# Calmodulin (CaM13-7A) in Triticum aestivum [A0A3B6RKI0]

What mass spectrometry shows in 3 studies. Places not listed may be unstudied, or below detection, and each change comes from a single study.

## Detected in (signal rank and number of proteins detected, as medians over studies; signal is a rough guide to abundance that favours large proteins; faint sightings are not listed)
root  no. 390 of 6100 (1 study)
sourdough bread (microbial community with Triticum aestivum)  no. 670 of 1800 (1 study)
wheat flour  no. 690 of 1900 (1 study)
sourdough (microbial community with Triticum aestivum)  no. 1100 of 2500 (1 study)
yeast bread (Triticum aestivum with Saccharomyces cerevisiae)  no. 930 of 1400 (1 study)

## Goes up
drought (20% PEG-6000, 8 days) vs control — leaves of hydroponically grown wheat seedlings (cultivar Leningradskaya 6) — 1.5× (n=3)